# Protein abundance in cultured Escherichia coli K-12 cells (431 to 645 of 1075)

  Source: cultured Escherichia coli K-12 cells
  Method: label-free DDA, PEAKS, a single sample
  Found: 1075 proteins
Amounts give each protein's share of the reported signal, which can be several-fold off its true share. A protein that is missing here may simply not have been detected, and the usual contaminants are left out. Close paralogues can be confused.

| gene | accession | protein | share (ppm) |
| --- | --- | --- | --- |
| carB | P00968 | Carbamoyl phosphate synthase large chain | 130 |
| ycgR | P76010 | Flagellar brake protein YcgR | 130 |
| galM | P0A9C3 | Aldose 1-epimerase | 130 |
| yeiP | P0A6N8 | Elongation factor P-like protein | 130 |
| accB | P0ABD8 | Biotin carboxyl carrier protein of acetyl-CoA carboxylase | 130 |
| hisD | P06988 | Histidinol dehydrogenase | 130 |
| hldD | P67910 | ADP-L-glycero-D-manno-heptose-6-epimerase | 130 |
| motB | P0AF06 | Motility protein B | 130 |
| pheT | P07395 | Phenylalanine--tRNA ligase beta subunit | 130 |
| flgI | P0A6S3 | Flagellar P-ring protein | 130 |
| panD | P0A790 | Aspartate 1-decarboxylase | 130 |
| purD | P15640 | Phosphoribosylamine--glycine ligase | 130 |
| recA | P0A7G6 | Protein RecA | 130 |
| maeB | P76558 | NADP-dependent malic enzyme | 130 |
| msrC | P76270 | Free methionine-R-sulfoxide reductase | 130 |
| purB | P0AB89 | Adenylosuccinate lyase | 130 |
| rpsO | P0ADZ4 | Small ribosomal subunit protein uS15 | 130 |
| cysJ | P38038 | Sulfite reductase [NADPH] flavoprotein alpha-component | 130 |
| rplS | P0A7K6 | Large ribosomal subunit protein bL19 | 120 |
| rne | P21513 | Ribonuclease E | 120 |
| proS | P16659 | Proline--tRNA ligase | 120 |
| glnQ | P10346 | Glutamine transport ATP-binding protein GlnQ | 120 |
| leuS | P07813 | Leucine--tRNA ligase | 120 |
| hflC | P0ABC3 | Modulator of FtsH protease HflC | 120 |
| selD | P16456 | Selenide, water dikinase | 120 |
| hslV | P0A7B8 | ATP-dependent protease subunit HslV | 120 |
| ygiB | P0ADT2 | UPF0441 protein YgiB | 120 |
| folX | P0AC19 | Dihydroneopterin triphosphate 2'-epimerase | 120 |
| raiA | P0AD49 | Ribosome-associated inhibitor A | 120 |
| bfr | P0ABD3 | Bacterioferritin | 120 |
| speD | P0A7F6 | S-adenosylmethionine decarboxylase proenzyme | 120 |
| slyD | P0A9K9 | FKBP-type peptidyl-prolyl cis-trans isomerase SlyD | 120 |
| prlC | P27298 | Oligopeptidase A | 110 |
| osmC | P0C0L2 | Peroxiredoxin OsmC | 110 |
| pgl | P52697 | 6-phosphogluconolactonase | 110 |
| hisS | P60906 | Histidine--tRNA ligase | 110 |
| accD | P0A9Q5 | Acetyl-coenzyme A carboxylase carboxyl transferase subunit beta | 110 |
| gph | P32662 | Phosphoglycolate phosphatase | 110 |
| yggN | P0ADS9 | Uncharacterized protein YggN | 110 |
| mtnN | P0AF12 | 5'-methylthioadenosine/S-adenosylhomocysteine nucleosidase | 110 |
| ypfJ | P64429 | Uncharacterized protein YpfJ | 110 |
| grcA | P68066 | Autonomous glycyl radical cofactor | 110 |
| yahO | P75694 | Uncharacterized protein YahO | 110 |
| rseB | P0AFX9 | Sigma-E factor regulatory protein RseB | 110 |
| ilvB | P08142 | Acetolactate synthase isozyme 1 large subunit | 110 |
| ydhR | P0ACX3 | Putative monooxygenase YdhR | 110 |
| valS | P07118 | Valine--tRNA ligase | 110 |
| hisF | P60664 | Imidazole glycerol phosphate synthase subunit HisF | 110 |
| nusB | P0A780 | Transcription antitermination protein NusB | 110 |
| mlaA | P76506 | Intermembrane phospholipid transport system lipoprotein MlaA | 110 |
| yeaY | P0AA91 | Uncharacterized lipoprotein YeaY | 110 |
| nuoG | P33602 | NADH-quinone oxidoreductase subunit G | 110 |
| bipA | P0DTT0 | Large ribosomal subunit assembly factor BipA | 110 |
| ilvA | P04968 | L-threonine dehydratase biosynthetic IlvA | 110 |
| fhuE | P16869 | Hydroxamate siderophore receptor FhuE | 110 |
| purL | P15254 | Phosphoribosylformylglycinamidine synthase | 110 |
| nuoC | P33599 | NADH-quinone oxidoreductase subunit C/D | 110 |
| purE | P0AG18 | N5-carboxyaminoimidazole ribonucleotide mutase | 110 |
| fliL | P0ABX8 | Flagellar protein FliL | 100 |
| glpT | P08194 | Glycerol-3-phosphate transporter | 100 |
| rpe | P0AG07 | Ribulose-phosphate 3-epimerase | 100 |
| accA | P0ABD5 | Acetyl-coenzyme A carboxylase carboxyl transferase subunit alpha | 100 |
| pyrF | P08244 | Orotidine 5'-phosphate decarboxylase | 100 |
| hslU | P0A6H5 | ATP-dependent protease ATPase subunit HslU | 100 |
| ilvH | P00894 | Acetolactate synthase isozyme 3 small subunit | 100 |
| ybeD | P0A8J4 | UPF0250 protein YbeD | 100 |
| purH | P15639 | Bifunctional purine biosynthesis protein PurH | 100 |
| tcyP | P77529 | L-cystine transporter TcyP | 100 |
| tyrB | P04693 | Aromatic-amino-acid aminotransferase | 100 |
| gpmI | P37689 | 2,3-bisphosphoglycerate-independent phosphoglycerate mutase | 98 |
| fabG | P0AEK2 | 3-oxoacyl-[acyl-carrier-protein] reductase FabG | 98 |
| yfcE | P67095 | Phosphodiesterase YfcE | 98 |
| cspD | P0A968 | Cold shock-like protein CspD | 98 |
| gltX | P04805 | Glutamate--tRNA ligase | 98 |
| rsd | P0AFX4 | Regulator of sigma D | 97 |
| metG | P00959 | Methionine--tRNA ligase | 96 |
| ptrA | P05458 | Protease 3 | 96 |
| ydhQ | P77552 | Protein YdhQ | 96 |
| dps | P0ABT2 | DNA protection during starvation protein | 96 |
| fliS | P26608 | Flagellar secretion chaperone FliS | 96 |
| moaB | P0AEZ9 | Molybdenum cofactor biosynthesis protein B | 96 |
| ygfZ | P0ADE8 | tRNA-modifying protein YgfZ | 96 |
| alsB | P39265 | D-allose-binding periplasmic protein | 96 |
| yccU | P75874 | Uncharacterized protein YccU | 96 |
| deoD | P0ABP8 | Purine nucleoside phosphorylase DeoD-type | 96 |
| uspG | P39177 | Universal stress protein UP12 | 95 |
| dhaL | P76014 | PEP-dependent dihydroxyacetone kinase, ADP-binding subunit DhaL | 95 |
| ppc | P00864 | Phosphoenolpyruvate carboxylase | 95 |
| rho | P0AG30 | Transcription termination factor Rho | 95 |
| gltL | P0AAG3 | Glutamate/aspartate import ATP-binding protein GltL | 94 |
| mgsA | P0A731 | Methylglyoxal synthase | 93 |
| bcsC | P37650 | Cellulose synthase operon protein C | 91 |
| cysC | P0A6J1 | Adenylyl-sulfate kinase | 91 |
| fiu | P75780 | Catecholate siderophore receptor Fiu | 91 |
| msrA | P0A744 | Peptide methionine sulfoxide reductase MsrA | 90 |
| fliA | P0AEM6 | RNA polymerase sigma factor FliA | 90 |
| argE | P23908 | Acetylornithine deacetylase | 89 |
| fdx | P0A9R4 | 2Fe-2S ferredoxin | 88 |
| hemX | P09127 | Protein HemX | 87 |
| rnc | P0A7Y0 | Ribonuclease 3 | 87 |
| pldA | P0A921 | Phospholipase A1 | 87 |
| metN | P30750 | Methionine import ATP-binding protein MetN | 86 |
| mtfA | P76346 | Mlc titration factor A | 86 |
| cysH | P17854 | Phosphoadenosine 5'-phosphosulfate reductase | 86 |
| aspS | P21889 | Aspartate--tRNA ligase | 86 |
| aphA | P0AE22 | Class B acid phosphatase | 85 |
| gpt | P0A9M5 | Xanthine-guanine phosphoribosyltransferase | 85 |
| slt | P0AGC3 | Soluble lytic murein transglycosylase | 84 |
| trpS | P00954 | Tryptophan--tRNA ligase | 83 |
| ilvM | P0ADG1 | Acetolactate synthase isozyme 2 small subunit | 83 |
| udp | P12758 | Uridine phosphorylase | 82 |
| yecJ | P0AD10 | Uncharacterized protein YecJ | 82 |
| hinT | P0ACE7 | Purine nucleoside phosphoramidase | 82 |
| def | P0A6K3 | Peptide deformylase | 81 |
| zwf | P0AC53 | Glucose-6-phosphate 1-dehydrogenase | 80 |
| engB | P0A6P7 | Probable GTP-binding protein EngB | 79 |
| acuI | P26646 | Probable acrylyl-CoA reductase AcuI | 79 |
| mltA | P0A935 | Membrane-bound lytic murein transglycosylase A | 78 |
| ybaY | P77717 | Uncharacterized lipoprotein YbaY | 78 |
| ycdY | P75915 | Chaperone protein YcdY | 77 |
| pyrI | P0A7F3 | Aspartate carbamoyltransferase regulatory chain | 77 |
| yebF | P33219 | Protein YebF | 76 |
| pykF | P0AD61 | Pyruvate kinase I | 76 |
| pykA | P21599 | Pyruvate kinase II | 75 |
| pepN | P04825 | Aminopeptidase N | 74 |
| ispF | P62617 | 2-C-methyl-D-erythritol 2,4-cyclodiphosphate synthase | 74 |
| dapB | P04036 | 4-hydroxy-tetrahydrodipicolinate reductase | 74 |
| iaaA | P37595 | Isoaspartyl peptidase | 74 |
| yqgE | P0A8W5 | UPF0301 protein YqgE | 73 |
| carA | P0A6F1 | Carbamoyl phosphate synthase small chain | 73 |
| pgm | P36938 | Phosphoglucomutase | 72 |
| asd | P0A9Q9 | Aspartate-semialdehyde dehydrogenase | 72 |
| glnB | P0A9Z1 | Nitrogen regulatory protein P-II 1 | 72 |
| yfgD | P76569 | Uncharacterized protein YfgD | 72 |
| yfeX | P76536 | Dye-decolorizing peroxidase YfeX | 71 |
| hscB | P0A6L9 | Co-chaperone protein HscB | 70 |
| ribC | P0AFU8 | Riboflavin synthase | 70 |
| hisG | P60757 | ATP phosphoribosyltransferase | 69 |
| argD | P18335 | Acetylornithine/succinyldiaminopimelate aminotransferase | 69 |
| ddpA | P76128 | Probable D,D-dipeptide-binding periplasmic protein DdpA | 68 |
| gcvT | P27248 | Aminomethyltransferase | 68 |
| ettA | P0A9W3 | Energy-dependent translational throttle protein EttA | 68 |
| galK | P0A6T3 | Galactokinase | 67 |
| yggE | P0ADS6 | Uncharacterized protein YggE | 67 |
| ybeZ | P0A9K3 | PhoH-like protein | 67 |
| accC | P24182 | Biotin carboxylase | 67 |
| gcvR | P0A9I3 | Glycine cleavage system transcriptional repressor | 66 |
| serS | P0A8L1 | Serine--tRNA ligase | 66 |
| zapA | P0ADS2 | Cell division protein ZapA | 66 |
| tamA | P0ADE4 | Translocation and assembly module subunit TamA | 65 |
| phoP | P23836 | Transcriptional regulatory protein PhoP | 65 |
| ibpA | P0C054 | Small heat shock protein IbpA | 64 |
| fadA | P21151 | 3-ketoacyl-CoA thiolase FadA | 64 |
| thiC | P30136 | Phosphomethylpyrimidine synthase | 64 |
| yceD | P0AB28 | Large ribosomal RNA subunit accumulation protein YceD | 64 |
| deoB | P0A6K6 | Phosphopentomutase | 63 |
| gstB | P0ACA7 | Glutathione S-transferase GstB | 63 |
| crl | P24251 | Sigma factor-binding protein Crl | 62 |
| clpP | P0A6G7 | ATP-dependent Clp protease proteolytic subunit | 61 |
| hisA | P10371 | 1-(5-phosphoribosyl)-5-[(5-phosphoribosylamino)methylideneamino] imidazole-4-carboxamide isomerase | 61 |
| kdsA | P0A715 | 2-dehydro-3-deoxyphosphooctonate aldolase | 61 |
| pqiC | P0AB10 | Intermembrane transport lipoprotein PqiC | 61 |
| pta | P0A9M8 | Phosphate acetyltransferase | 61 |
| htpX | P23894 | Protease HtpX | 61 |
| lsrB | P76142 | Autoinducer 2-binding protein LsrB | 61 |
| phoU | P0A9K7 | Phosphate-specific transport system accessory protein PhoU | 61 |
| mrp | P0AF08 | Iron-sulfur cluster carrier protein | 61 |
| ycgM | P76004 | Oxaloacetate tautomerase YcgM | 61 |
| flxA | P77609 | Protein FlxA | 60 |
| guaA | P04079 | GMP synthase [glutamine-hydrolyzing] | 60 |
| ubiE | P0A887 | Ubiquinone/menaquinone biosynthesis C-methyltransferase UbiE | 60 |
| pepQ | P21165 | Xaa-Pro dipeptidase | 59 |
| fepB | P0AEL6 | Ferric enterobactin-binding periplasmic protein FepB | 59 |
| hisI | P06989 | Histidine biosynthesis bifunctional protein HisIE | 59 |
| rpsL | P0A7S3 | Small ribosomal subunit protein uS12 | 59 |
| fumC | P05042 | Fumarate hydratase class II | 59 |
| yihD | P0ADP9 | Protein YihD | 59 |
| thrS | P0A8M3 | Threonine--tRNA ligase | 58 |
| slmA | P0C093 | Nucleoid occlusion factor SlmA | 58 |
| rnk | P0AFW4 | Regulator of nucleoside diphosphate kinase | 57 |
| lon | P0A9M0 | Lon protease | 57 |
| hcxB | P30178 | Hydroxycarboxylate dehydrogenase B | 57 |
| thrB | P00547 | Homoserine kinase | 55 |
| cpxR | P0AE88 | Transcriptional regulatory protein CpxR | 55 |
| yacG | P0A8H8 | DNA gyrase inhibitor YacG | 55 |
| mlaD | P64604 | Intermembrane phospholipid transport system binding protein MlaD | 55 |
| yceB | P0AB26 | Uncharacterized lipoprotein YceB | 54 |
| speB | P60651 | Agmatinase | 54 |
| nuoF | P31979 | NADH-quinone oxidoreductase subunit F | 54 |
| ybgI | P0AFP6 | GTP cyclohydrolase 1 type 2 homolog | 54 |
| cmk | P0A6I0 | Cytidylate kinase | 54 |
| treA | P13482 | Periplasmic trehalase | 54 |
| hmp | P24232 | Flavohemoprotein | 54 |
| yhfA | P0ADX1 | Protein YhfA | 54 |
| yejL | P0AD24 | UPF0352 protein YejL | 53 |
| yqhD | Q46856 | NADPH-dependent aldehyde reductase YqhD | 53 |
| mrcA | P02918 | Penicillin-binding protein 1A | 53 |
| speE | P09158 | Polyamine aminopropyltransferase | 52 |
| mppA | P77348 | Periplasmic murein peptide-binding protein MppA | 52 |
| can | P61517 | Carbonic anhydrase 2 | 52 |
| ynjE | P78067 | Thiosulfate sulfurtransferase YnjE | 51 |
| asmA | P28249 | Protein AsmA | 51 |
| nudE | P45799 | ADP compounds hydrolase NudE | 51 |
| panB | P31057 | 3-methyl-2-oxobutanoate hydroxymethyltransferase | 50 |
| prlF | P15373 | Antitoxin PrlF | 50 |
| glcB | P37330 | Malate synthase G | 50 |
| cspA | P0A9X9 | Cold shock protein CspA | 50 |
| aroF | P00888 | Phospho-2-dehydro-3-deoxyheptonate aldolase, Tyr-sensitive | 50 |
| hscA | P0A6Z1 | Chaperone protein HscA | 50 |
| cysS | P21888 | Cysteine--tRNA ligase | 49 |
| glpF | P0AER0 | Glycerol uptake facilitator protein | 49 |
| gyrA | P0AES4 | DNA gyrase subunit A | 49 |
| argC | P11446 | N-acetyl-gamma-glutamyl-phosphate reductase | 49 |
| ybaK | P0AAR3 | Cys-tRNA(Pro)/Cys-tRNA(Cys) deacylase YbaK | 49 |
| trpR | P0A881 | Trp operon repressor | 49 |